**Sus scrofa Tetratricopeptide repeat domain 37 (TTC37)**

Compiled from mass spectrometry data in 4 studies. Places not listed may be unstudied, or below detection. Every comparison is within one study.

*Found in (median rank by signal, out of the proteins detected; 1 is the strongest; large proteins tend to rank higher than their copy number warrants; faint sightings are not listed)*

- pituitary gland — #1400 of 6400 (1 study)
- stomach fundus — #1300 of 2400 (1 study)
- endometrium — #2100 of 5100 (1 study)
- liver — #2900 of 5600 (1 study)